## Transmembrane protein 163 (TMEM163) in Macaca fascicularis

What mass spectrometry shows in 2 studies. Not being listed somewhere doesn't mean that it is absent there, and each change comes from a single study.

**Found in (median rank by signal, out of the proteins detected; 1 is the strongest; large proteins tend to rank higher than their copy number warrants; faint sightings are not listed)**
- cerebral cortex — #3200 of 5300 (1 study)
- spinal cord — #3300 of 5200 (1 study)

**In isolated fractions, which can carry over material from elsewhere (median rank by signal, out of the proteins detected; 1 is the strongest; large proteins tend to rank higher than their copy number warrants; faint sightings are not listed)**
- cerebral cortex, synaptosomes — #1300 of 7900 (1 study)